Metabolites in stool extracellular vesicles from people with colorectal cancer compared with healthy adults

Extracellular vesicles, mostly released by gut bacteria, were isolated from the stool of people with colorectal cancer and of healthy volunteers. The vesicle contents were analysed by gas chromatography time-of-flight mass spectrometry. Stool was sampled before surgery or bowel preparation, and people with recent chemotherapy, drug or antibiotic treatment were excluded. The comparison asks whether the metabolite cargo of gut microbial vesicles differs with the disease.

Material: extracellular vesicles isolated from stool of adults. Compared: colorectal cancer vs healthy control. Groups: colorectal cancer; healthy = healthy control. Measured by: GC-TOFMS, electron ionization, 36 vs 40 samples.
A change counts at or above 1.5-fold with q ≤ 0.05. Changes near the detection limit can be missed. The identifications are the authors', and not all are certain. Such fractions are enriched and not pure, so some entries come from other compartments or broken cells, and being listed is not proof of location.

Of 15 compounds compared, 6 were higher and none lower in “colorectal cancer” than in “healthy”.

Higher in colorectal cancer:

| molecule | fold change | same direction in |
| --- | --- | --- |
| Succinic acid | 3.6x | 32/36 |
| Oxalic acid | 2.5x | 32/36 |
| Isoleucine | 2.1x | 32/35 |
| Leucine | 2.1x | 32/35 |
| Alanine | 1.8x | 32/36 |
| Tyramine | 1.5x | 36/36 |

Succinic acid, a fermentation intermediate that gut bacteria produce, shows the largest rise, and the branched-chain amino acids isoleucine and leucine rise together. Because the samples come from different people, diet and gut flora may account for part of the difference. The measurements cover a small preselected panel of metabolites.